## LOC106590560, Protein disulfide-isomerase A4, Salmo salar

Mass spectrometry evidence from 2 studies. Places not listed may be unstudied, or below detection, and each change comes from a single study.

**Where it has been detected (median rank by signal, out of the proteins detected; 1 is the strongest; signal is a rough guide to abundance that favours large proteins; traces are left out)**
pituitary gland [no. 1200 of 9400 (1 study)]
skin mucus [no. 540 of 860 (1 study)]
telencephalon [no. 3500 of 9700 (1 study)]
medulla oblongata [no. 4800 of 9100 (1 study)]
cerebellum [no. 5000 of 9300 (1 study)]
optic tectum [no. 5400 of 9400 (1 study)]